Sushi domain-containing protein (G3N0S9) in Bos taurus

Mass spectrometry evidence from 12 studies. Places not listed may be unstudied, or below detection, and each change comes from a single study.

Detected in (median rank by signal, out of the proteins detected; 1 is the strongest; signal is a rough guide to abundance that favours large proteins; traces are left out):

blood plasma: no. 48 of 220 (2 studies, 41 to 56)
corpus luteum: no. 400 of 1700 (1 study)
milk: no. 210 of 410 (2 studies, 190 to 230)
yogurt (microbial community with Bos taurus): no. 280 of 580 (1 study)
cottage cheese (microbial community with Bos taurus): no. 340 of 700 (1 study)
milk (Bos mutus with Bos taurus): no. 260 of 410 (1 study)
Brie cheese (microbial community with Bos taurus): no. 670 of 1400 (1 study)
submandibular gland: no. 1100 of 3100 (1 study)
kidney: no. 3000 of 5200 (1 study)

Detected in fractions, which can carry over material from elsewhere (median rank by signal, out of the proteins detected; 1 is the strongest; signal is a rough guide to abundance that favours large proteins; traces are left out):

blood serum, filter-retained particles: no. 9 of 1100 (1 study)
uterine fluid, extracellular vesicles: no. 120 of 1600 (2 studies, 67 to 180)
heart, mitochondria: no. 350 of 3500 (1 study)
ovarian medulla, decellularized extracellular matrix: no. 540 of 2200 (1 study)
oviduct, decellularized extracellular matrix: no. 700 of 2500 (1 study)

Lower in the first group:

estrous cycle day 8-12 vs day 5-7, in corpus luteum of German Fleckvieh dairy cows: 3.2x (n=8)